Proteome of mouse small-intestinal organoids held in a crypt-like state (1 to 380 of 4569)

Organoids ('mini-guts') were grown in Matrigel from mouse small-intestinal crypts containing Lgr5+ stem cells. They were kept in a stem/progenitor, crypt-like state for three days with EGF, Noggin, R-spondin and the GSK3 inhibitor CHIR99021, which together keep Wnt signalling active. Whole organoids were then lysed and their proteins measured by label-free mass spectrometry.

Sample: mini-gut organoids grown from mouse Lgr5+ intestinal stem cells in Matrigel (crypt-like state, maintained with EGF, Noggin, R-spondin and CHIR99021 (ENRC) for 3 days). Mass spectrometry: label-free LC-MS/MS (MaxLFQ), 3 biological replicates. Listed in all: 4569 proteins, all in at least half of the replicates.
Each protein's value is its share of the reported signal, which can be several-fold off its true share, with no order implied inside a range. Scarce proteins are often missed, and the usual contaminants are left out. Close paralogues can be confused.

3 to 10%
* Actg1
* Krt8

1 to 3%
* Eef1a1
* Gapdh
* H2aj/Hist1h2ap/Hist1h2ao/…
* H2bc4/H2bc9/H2bc18/…
* H3c2
* H4c1
* Krt18
* Krt19

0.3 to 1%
* Aldoa
* Anxa2
* Atp1a1
* Atp5f1a
* Atp5f1b
* Cps1
* Eef2
* Eno1
* Flnb
* H1-2
* H2ax
* Hnrnpa2b1
* Hnrnpa3
* Hnrnpu
* Hsp90ab1
* Hsp90b1
* Hspa5
* Hspa8
* Hspa9
* Hspd1
* Krt7
* Ldha
* Lgals4
* Mdh2
* Myh9
* Ncl
* Npm1
* Oat
* P4hb
* Pdia3
* Pgk1
* Pkm
* Ppia
* Prdx1
* Ptma
* Slc25a5
* Tkt
* Tpi1
* Tuba1b
* Tubb4b

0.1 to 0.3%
* Aco2
* Actn1
* Actn4
* Aldh18a1
* Aldh1b1
* Aldh2
* Anxa1
* Anxa4
* Atp5po
* Calm3/Calm2/Calm1
* Calr
* Canx
* Cct2
* Cct3
* Cct4
* Cct8
* Cfl1
* Cltc
* Cs
* Cse1l
* Ctnna1
* Ctnnb1
* Ddx3x/D1Pas1
* Ddx5
* Dhx9
* Dsp
* Dync1h1
* Eef1g
* Eif4a1
* Epcam
* Eppk1
* Erap1
* Ezr
* Fasn
* Flna
* Ganab
* Got2
* Gpd2
* Gpi
* Gstp1
* H1-4
* H1-5
* Hadha
* Hmgb1
* Hnrnpa1
* Hnrnpab
* Hnrnpf
* Hnrnph1
* Hnrnpk
* Hnrnpl
* Hnrnpm
* Hsp90aa1
* Hspa4
* Hspe1
* Itln1
* Lama1
* Lgals2
* Lmna
* Lmnb1
* Lrpprc
* Lyz1
* Mthfd1
* Mybbp1a
* Myh14
* Nme1
* Pa2g4
* Pabpc1
* Pdia4
* Pfn1
* Pgam1
* Pgd
* Phb1
* Phb2
* Plec
* Ptbp1
* Rack1
* Ran
* Rpl13
* Rpl15
* Rpl18
* Rpl3
* Rpl4
* Rpl5
* Rpl6
* Rpl7
* Rpl7a
* Rpl8
* Rplp0
* Rplp2
* Rpn1
* Rps11
* Rps13
* Rps16
* Rps18
* Rps19
* Rps2
* Rps3
* Rps3a
* Rps4x
* Rps6
* Rps7
* Rps8
* Rps9
* Rpsa
* Rrbp1
* S100a6
* Sdha
* Serbp1
* Sfpq
* Shmt2
* Slc25a3
* Snd1
* Sptan1
* Sptbn1
* Tagln2
* Taldo1
* Tpm3
* Tubb5
* Tufm
* Txn
* Uba1
* Uqcrc1
* Uqcrc2
* Vars1
* Vcp
* Vdac1
* Vdac2
* Vil1
* Ybx1
* Ywhae
* Ywhaz

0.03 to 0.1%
* Acaa2
* Acat1
* Acly
* Acsl5
* Acta1/Actc1/Acta2/…
* Actr3
* Ahcy
* Akr1c13
* Aldob
* Anp32a
* Arhgdia
* Arpc1b
* Atic
* Atp1b1
* Atp2a2
* Atp5f1c
* Atp5pb
* Atp5pd
* Bdh1
* Cad
* Cap1
* Cat
* Cbr1
* Cct5
* Cct6a
* Cct7
* Cdh17
* Chd4
* Ckb
* Ckmt1
* Clic1
* Clu
* Copa
* Cox4i1
* Ctnnd1
* Cyb5a
* Cyb5b
* Cyp51a1
* Dars1
* Dbi
* Ddost
* Ddx21
* Ddx39b
* Dld
* Dstn
* Eef1b
* Eef1d
* Eif2s3x/Eif2s3y
* Eif3a
* Eif5a/Eif5a2
* Elavl1
* Ephx1
* Eprs1
* Ero1a
* Etfa
* Fbl
* Fdps
* Fh
* Fkbp4
* Fus
* G6pdx
* Gars1
* Gdi2
* Glud1
* Gmds
* Gsta1
* Gstm1
* Gsto1
* H1-0
* H1-1
* Hadhb
* Hmgb2
* Hnrnpa0
* Hnrnpc
* Hnrnpd
* Hsd17b12
* Hyou1
* Idh1
* Idh2
* Idh3a
* Immt
* Impdh2
* Iqgap1
* Khsrp
* Kpnb1
* Lamb1
* Lamc1
* Lbr
* Lima1
* Lonp1
* Lrrc59
* Lta4h
* Macroh2a1
* Mdh1
* Mki67
* Mtco2
* Mttp
* Myl12b/Myl9
* Myl6
* Myo1d
* Myo6
* Myo7b
* Nars1
* Ndufs1
* Nme2
* Nono
* Nop56
* Nop58
* Numa1
* Ogdh
* Pcbp1
* Pcna
* Pdcd6ip
* Pdia6
* Phgdh
* Pitrm1
* Por
* Ppib
* Ppp2r1a
* Prdx2
* Prdx4
* Prdx6
* Prpf19
* Prpf8
* Psmd2
* Rab11b/Rab11a
* Rab1a
* Ranbp2
* Rars1
* Rbmxl1
* Rpl10
* Rpl10a
* Rpl11
* Rpl12
* Rpl13a
* Rpl14
* Rpl17
* Rpl18a
* Rpl19
* Rpl21
* Rpl23
* Rpl23a
* Rpl24
* Rpl26
* Rpl27
* Rpl27a
* Rpl28
* Rpl30
* Rpl31
* Rpl32
* Rpl34
* Rpl35a
* Rpl9
* Rpn2
* Rps10
* Rps12
* Rps14
* Rps15a
* Rps17
* Rps20
* Rps23
* Rps25
* Rps26
* Rps27a/Uba52/Ubb/…
* Rps5
* Rps6ka1
* S100a11
* Sdhb
* Set
* Sf3b1
* Sfn
* Slc12a2
* Slc25a1
* Sod1
* Sqor
* Srsf1
* Srsf3
* Ssb
* Stip1
* Suclg1
* Suclg2
* Syncrip
* Tardbp
* Tcp1
* Timm44
* Tkfc
* Tmpo
* Top1
* Top2a
* Tpm4
* Tpr
* Trap1
* Trim28
* Ugdh
* Ugt1a7
* Vapa
* Vdac3
* Wdr1
* Ywhaq

Simple-epithelium keratins (Krt8, Krt18, Krt19, Krt7) rank near the top alongside histones, translation factors, chaperones and glycolytic enzymes, as expected for a proliferating epithelium. Galectin-4 and carbamoyl-phosphate synthase 1, both typical of small-intestinal epithelium, are also prominent.